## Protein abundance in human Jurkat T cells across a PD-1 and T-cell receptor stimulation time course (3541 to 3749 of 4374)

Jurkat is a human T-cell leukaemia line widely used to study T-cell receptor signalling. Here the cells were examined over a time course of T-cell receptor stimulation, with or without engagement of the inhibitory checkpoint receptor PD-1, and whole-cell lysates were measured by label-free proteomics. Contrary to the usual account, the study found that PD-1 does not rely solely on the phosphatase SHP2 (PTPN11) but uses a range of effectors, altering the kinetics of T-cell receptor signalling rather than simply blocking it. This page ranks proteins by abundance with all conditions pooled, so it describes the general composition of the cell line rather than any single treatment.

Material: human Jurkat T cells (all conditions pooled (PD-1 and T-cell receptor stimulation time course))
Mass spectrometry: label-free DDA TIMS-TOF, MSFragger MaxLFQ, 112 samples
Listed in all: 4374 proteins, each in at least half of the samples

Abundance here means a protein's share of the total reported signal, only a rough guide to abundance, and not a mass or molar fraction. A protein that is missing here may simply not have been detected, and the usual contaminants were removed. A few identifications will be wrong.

gene_name	accession	protein	abundance (ppm)	detected_in
MTM1	Q13496	Myotubularin	51	93/112
LLGL1	Q15334	Lethal(2) giant larvae protein homolog 1	51	95/112
ERCC6L	Q2NKX8	DNA excision repair protein ERCC-6-like	51	99/112
RABEPK	Q7Z6M1	Rab9 effector protein with kelch motifs	51	107/112
BOLA3	Q53S33	BolA-like protein 3	51	67/112
FAM76A	Q8TAV0	Protein FAM76A	51	78/112
PRXL2A	Q9BRX8	Peroxiredoxin-like 2A	51	99/112
NAB2	Q15742	NGFI-A-binding protein 2	51	86/112
GUK1	Q16774	Guanylate kinase	51	101/112
CUSTOS	Q96C57	Protein CUSTOS	51	102/112
ARHGAP17	Q68EM7	Rho GTPase-activating protein 17	51	75/112
CXCR4	P61073	C-X-C chemokine receptor type 4	51	105/112
TBC1D24	Q9ULP9	TBC1 domain family member 24	51	85/112
ICAM3	P32942	Intercellular adhesion molecule 3	51	99/112
MAU2	Q9Y6X3	MAU2 chromatid cohesion factor homolog	51	97/112
USP3	Q9Y6I4	Ubiquitin carboxyl-terminal hydrolase 3	51	104/112
PHKA1	P46020	Phosphorylase b kinase regulatory subunit alpha, skeletal muscle isoform	51	107/112
MAZ	P56270	Myc-associated zinc finger protein	51	103/112
POC5	Q8NA72	Centrosomal protein POC5	51	81/112
DHRS4	Q9BTZ2	Dehydrogenase/reductase SDR family member 4	51	104/112
EIF2B5	Q13144	Translation initiation factor eIF2B subunit epsilon	51	78/112
DNAJB6	O75190	DnaJ homolog subfamily B member 6	51	102/112
MRPS30	Q9NP92	Large ribosomal subunit protein mL65	51	101/112
MED18	Q9BUE0	Mediator of RNA polymerase II transcription subunit 18	51	93/112
TSR2	Q969E8	Pre-rRNA-processing protein TSR2 homolog	51	74/112
XYLB	O75191	Xylulose kinase	51	97/112
GPATCH8	Q9UKJ3	G patch domain-containing protein 8	51	109/112
KDSR	Q06136	3-ketodihydrosphingosine reductase	51	107/112
STK38	Q15208	Serine/threonine-protein kinase 38	50	111/112
KMT2D	O14686	Histone-lysine N-methyltransferase 2D	50	67/112
MRPL27	Q9P0M9	Large ribosomal subunit protein bL27m	50	107/112
TMEM43	Q9BTV4	Transmembrane protein 43	50	94/112
STX7	O15400	Syntaxin-7	50	84/112
SEC11A	P67812	Signal peptidase complex catalytic subunit SEC11A	50	111/112
MVK	Q03426	Mevalonate kinase	50	103/112
LYRM7	Q5U5X0	Complex III assembly factor LYRM7	50	112/112
CGN	Q9P2M7	Cingulin	50	93/112
ZBTB11	O95625	Zinc finger and BTB domain-containing protein 11	50	64/112
ANAPC1	Q9H1A4	Anaphase-promoting complex subunit 1	50	110/112
HAUS7	Q99871	HAUS augmin-like complex subunit 7	50	81/112
CETN3	O15182	Centrin-3	50	96/112
MRPL24	Q96A35	Large ribosomal subunit protein uL24m	50	68/112
SIRT1	Q96EB6	NAD-dependent protein deacetylase sirtuin-1	50	102/112
ERI1	Q8IV48	3'-5' exoribonuclease 1	50	84/112
EML2	O95834	Echinoderm microtubule-associated protein-like 2	50	110/112
USF1	P22415	Upstream stimulatory factor 1	50	63/112
TTI1	O43156	TELO2-interacting protein 1 homolog	50	111/112
ALDH16A1	Q8IZ83	Aldehyde dehydrogenase family 16 member A1	50	86/112
DMAP1	Q9NPF5	DNA methyltransferase 1-associated protein 1	50	104/112
MRPL43	Q8N983	Large ribosomal subunit protein mL43	50	83/112
CLEC16A	Q2KHT3	Protein CLEC16A	50	69/112
ABLIM1	O14639	Actin-binding LIM protein 1	49	82/112
GLMN	Q92990	Glomulin	49	106/112
CROCC	Q5TZA2	Rootletin	49	83/112
HEBP1	Q9NRV9	Heme-binding protein 1	49	82/112
NOTCH1	P46531	Neurogenic locus notch homolog protein 1	49	67/112
RAB9A	P51151	Ras-related protein Rab-9A	49	84/112
MTA1	Q13330	Metastasis-associated protein MTA1	49	89/112
ZNF512	Q96ME7	Zinc finger protein 512	49	91/112
MED29	Q9NX70	Mediator of RNA polymerase II transcription subunit 29	49	112/112
PSMC3IP	Q9P2W1	Homologous-pairing protein 2 homolog	49	79/112
FBXO7	Q9Y3I1	F-box only protein 7	49	96/112
PEX16	Q9Y5Y5	Peroxisomal membrane protein PEX16	49	75/112
TBC1D9B	Q66K14	TBC1 domain family member 9B	49	86/112
ZNF830	Q96NB3	Zinc finger protein 830	49	107/112
MBP	P02686	Myelin basic protein	49	102/112
RAB11FIP1	Q6WKZ4	Rab11 family-interacting protein 1	49	94/112
SEC11C	Q9BY50	Signal peptidase complex catalytic subunit SEC11C	49	99/112
NDUFA7	O95182	NADH dehydrogenase [ubiquinone] 1 alpha subcomplex subunit 7	49	111/112
TRIR	Q9BQ61	Telomerase RNA component interacting RNase	49	90/112
RABEP2	Q9H5N1	Rab GTPase-binding effector protein 2	49	103/112
MRPL3	P09001	Large ribosomal subunit protein uL3m	49	100/112
ABI2	Q9NYB9	Abl interactor 2	49	87/112
PRCC	Q92733	Proline-rich protein PRCC	49	107/112
MRPS18A	Q9NVS2	Large ribosomal subunit protein mL66	48	102/112
SUN2	Q9UH99	SUN domain-containing protein 2	48	100/112
NAT14	Q8WUY8	Probable N-acetyltransferase 14	48	87/112
PAPOLA	P51003	Poly(A) polymerase alpha	48	89/112
TTC19	Q6DKK2	Tetratricopeptide repeat protein 19, mitochondrial	48	69/112
AUP1	Q9Y679	Lipid droplet-regulating VLDL assembly factor AUP1	48	67/112
ECPAS	Q5VYK3	Proteasome adapter and scaffold protein ECM29	48	99/112
POP4	O95707	Ribonuclease P protein subunit p29	48	92/112
CTSA	P10619	Lysosomal protective protein	48	78/112
CORO1B	Q9BR76	Coronin-1B	48	108/112
NDUFAF3	Q9BU61	NADH dehydrogenase [ubiquinone] 1 alpha subcomplex assembly factor 3	48	97/112
SMG6	Q86US8	Telomerase-binding protein EST1A	48	66/112
PARP14	Q460N5	Protein mono-ADP-ribosyltransferase PARP14	48	65/112
TMEM245	Q9H330	Transmembrane protein 245	48	108/112
KLF13	Q9Y2Y9	Krueppel-like factor 13	48	88/112
CCDC91	Q7Z6B0	Coiled-coil domain-containing protein 91	48	93/112
HAUS5	O94927	HAUS augmin-like complex subunit 5	48	91/112
FAM118A	Q9NWS6	Protein FAM118A	48	96/112
CDC45	O75419	Cell division control protein 45 homolog	48	79/112
KDM4B	O94953	Lysine-specific demethylase 4B	48	86/112
SEMA4D	Q92854	Semaphorin-4D	48	112/112
CDK13	Q14004	Cyclin-dependent kinase 13	48	95/112
MAPK9	P45984	Mitogen-activated protein kinase 9	48	103/112
EEFSEC	P57772	Selenocysteine-specific elongation factor	48	110/112
CHD1L	Q86WJ1	Chromodomain-helicase-DNA-binding protein 1-like	48	112/112
POLR1H	Q9P1U0	DNA-directed RNA polymerase I subunit RPA12	48	100/112
TRMT1	Q9NXH9	tRNA (guanine(26)-N(2))-dimethyltransferase	48	100/112
TAF4	O00268	Transcription initiation factor TFIID subunit 4	48	73/112
HPCAL1	P37235	Hippocalcin-like protein 1	48	81/112
NOL8	Q76FK4	Nucleolar protein 8	48	100/112
VPS50	Q96JG6	Syndetin	48	85/112
EXOC5	O00471	Exocyst complex component 5	48	85/112
RASSF2	P50749	Ras association domain-containing protein 2	48	72/112
INTS1	Q8N201	Integrator complex subunit 1	48	108/112
ZDHHC20	Q5W0Z9	Palmitoyltransferase ZDHHC20	48	86/112
SCAF1	Q9H7N4	Splicing factor, arginine/serine-rich 19	48	100/112
DOK2	O60496	Docking protein 2	48	66/112
AAGAB	Q6PD74	Alpha- and gamma-adaptin-binding protein p34	48	66/112
PIGK	Q92643	GPI-anchor transamidase	48	93/112
RFC1	P35251	Replication factor C subunit 1	48	84/112
HTT	P42858	Huntingtin	48	105/112
QRSL1	Q9H0R6	Glutamyl-tRNA(Gln) amidotransferase subunit A, mitochondrial	47	105/112
PUDP	Q08623	Pseudouridine-5'-phosphatase	47	61/112
TRIM27	P14373	Zinc finger protein RFP	47	112/112
ATG7	O95352	Ubiquitin-like modifier-activating enzyme ATG7	47	89/112
CSNK1G1	Q9HCP0	Casein kinase I isoform gamma-1	47	93/112
INTS10	Q9NVR2	Integrator complex subunit 10	47	85/112
KIF3A	Q9Y496	Kinesin-like protein KIF3A	47	110/112
BMI1	P35226	Polycomb complex protein BMI-1	47	101/112
MMAA	Q8IVH4	Methylmalonic aciduria type A protein, mitochondrial	47	100/112
CD48	P09326	CD48 antigen	47	109/112
NDUFB8	O95169	NADH dehydrogenase [ubiquinone] 1 beta subcomplex subunit 8, mitochondrial	47	78/112
SPART	Q8N0X7	Spartin	47	94/112
MMADHC	Q9H3L0	Cobalamin trafficking protein CblD	47	97/112
SLC25A24	Q6NUK1	Mitochondrial adenyl nucleotide antiporter SLC25A24	47	70/112
UBA52	P62987	Ubiquitin-ribosomal protein eL40 fusion protein	47	111/112
WEE1	P30291	Wee1-like protein kinase	47	102/112
SEC24A	O95486	Protein transport protein Sec24A	47	98/112
ABI3	Q9P2A4	ABI gene family member 3	47	112/112
COMMD4	Q9H0A8	COMM domain-containing protein 4	47	95/112
EHD4	Q9H223	EH domain-containing protein 4	47	76/112
KIF21B	O75037	Kinesin-like protein KIF21B	47	75/112
COG6	Q9Y2V7	Conserved oligomeric Golgi complex subunit 6	47	86/112
GCFC2	P16383	Intron Large complex component GCFC2	47	96/112
IDH3G	P51553	Isocitrate dehydrogenase [NAD] subunit gamma, mitochondrial	47	90/112
SCLY	Q96I15	Selenocysteine lyase	46	79/112
YOD1	Q5VVQ6	Ubiquitin thioesterase OTU1	46	82/112
SERF2	P84101	Small EDRK-rich factor 2	46	111/112
PCBD1	P61457	Pterin-4-alpha-carbinolamine dehydratase	46	58/112
CEP43	O95684	Centrosomal protein 43	46	108/112
DCP2	Q8IU60	m7GpppN-mRNA hydrolase	46	63/112
MRPS17	Q9Y2R5	Small ribosomal subunit protein uS17m	46	79/112
FSCN1	Q16658	Fascin	46	99/112
ATP6V1F	Q16864	V-type proton ATPase subunit F	46	97/112
ZNF346	Q9UL40	Zinc finger protein 346	46	110/112
ZMIZ1	Q9ULJ6	Zinc finger MIZ domain-containing protein 1	46	91/112
GOLGA7	Q7Z5G4	Golgin subfamily A member 7	46	90/112
VTI1B	Q9UEU0	Vesicle transport through interaction with t-SNAREs homolog 1B	46	110/112
RBPJ	Q06330	Recombining binding protein suppressor of hairless	46	77/112
BLOC1S3	Q6QNY0	Biogenesis of lysosome-related organelles complex 1 subunit 3	46	64/112
SASS6	Q6UVJ0	Spindle assembly abnormal protein 6 homolog	46	97/112
MPG	P29372	DNA-3-methyladenine glycosylase	46	105/112
LRRC57	Q8N9N7	Leucine-rich repeat-containing protein 57	46	96/112
PRKCQ	Q04759	Protein kinase C theta type	46	101/112
RAB43	Q86YS6	Ras-related protein Rab-43	46	97/112
FAM241B	Q96D05	Protein FAM241B	46	63/112
VARS2	Q5ST30	Valine--tRNA ligase, mitochondrial	46	95/112
REPS1	Q96D71	RalBP1-associated Eps domain-containing protein 1	46	91/112
SELENOF	O60613	Selenoprotein F	46	98/112
PRKCH	P24723	Protein kinase C eta type	46	84/112
SENP1	Q9P0U3	Sentrin-specific protease 1	46	92/112
DERPC	P0CG12	Decreased expression in renal and prostate cancer protein	45	93/112
ZNF330	Q9Y3S2	Zinc finger protein 330	45	107/112
EPHA3	P29320	Ephrin type-A receptor 3	45	93/112
FGD3	Q5JSP0	FYVE, RhoGEF and PH domain-containing protein 3	45	98/112
REPIN1	Q9BWE0	DNA-binding protein REPIN1	45	105/112
RAP1GAP	P47736	Rap1 GTPase-activating protein 1	45	66/112
P3H1	Q32P28	Prolyl 3-hydroxylase 1	45	102/112
FRYL	O94915	Protein furry homolog-like	45	87/112
TAP1	Q03518	Antigen peptide transporter 1	45	103/112
TP53I3	Q53FA7	Quinone oxidoreductase PIG3	45	87/112
ARFIP2	P53365	Arfaptin-2	45	94/112
COX7C	P15954	Cytochrome c oxidase subunit 7C, mitochondrial	45	105/112
NSMCE2	Q96MF7	E3 SUMO-protein ligase NSE2	45	103/112
URB2	Q14146	Unhealthy ribosome biogenesis protein 2 homolog	45	95/112
GOLGA2	Q08379	Golgin subfamily A member 2	45	99/112
PDP1	Q9P0J1	[Pyruvate dehydrogenase [acetyl-transferring]]-phosphatase 1, mitochondrial	45	96/112
ABCB10	Q9NRK6	ATP-binding cassette sub-family B member 10, mitochondrial	45	91/112
USP13	Q92995	Ubiquitin carboxyl-terminal hydrolase 13	45	87/112
HDHD2	Q9H0R4	Haloacid dehalogenase-like hydrolase domain-containing protein 2	45	76/112
DTL	Q9NZJ0	Denticleless protein homolog	45	98/112
FCHSD2	O94868	F-BAR and double SH3 domains protein 2	45	84/112
PECAM1	P16284	Platelet endothelial cell adhesion molecule	45	106/112
FOXRED1	Q96CU9	FAD-dependent oxidoreductase domain-containing protein 1	45	71/112
NCKIPSD	Q9NZQ3	NCK-interacting protein with SH3 domain	45	101/112
PGK2	P07205	Phosphoglycerate kinase 2	45	67/112
RAP1A	P62834	Ras-related protein Rap-1A	45	81/112
RBM4B	Q9BQ04	RNA-binding protein 4B	44	101/112
CWC27	Q6UX04	Spliceosome-associated protein CWC27 homolog	44	79/112
PYROXD1	Q8WU10	Pyridine nucleotide-disulfide oxidoreductase domain-containing protein 1	44	71/112
VPS39	Q96JC1	Vam6/Vps39-like protein	44	84/112
ATP5IF1	Q9UII2	ATPase inhibitor, mitochondrial	44	110/112
SPOUT1	Q5T280	28S rRNA (uridine-N(3))-methyltransferase	44	105/112
NRDE2	Q9H7Z3	Nuclear exosome regulator NRDE2	44	89/112
STARD4	Q96DR4	StAR-related lipid transfer protein 4	44	94/112
HAUS6	Q7Z4H7	HAUS augmin-like complex subunit 6	44	86/112
LPP	Q93052	Lipoma-preferred partner	44	96/112
ATF7	P17544	Cyclic AMP-dependent transcription factor ATF-7	44	87/112
TLE1	Q04724	Transducin-like enhancer protein 1	44	81/112
NKTR	P30414	NK-tumor recognition protein	44	106/112
CENPX	A8MT69	Centromere protein X	44	80/112
CHD8	Q9HCK8	Chromodomain-helicase-DNA-binding protein 8	44	82/112
DNAJC19	Q96DA6	Mitochondrial import inner membrane translocase subunit TIM14	44	78/112
REEP5	Q00765	Receptor expression-enhancing protein 5	44	96/112
NARS2	Q96I59	Asparaginyl-tRNA synthetase	44	104/112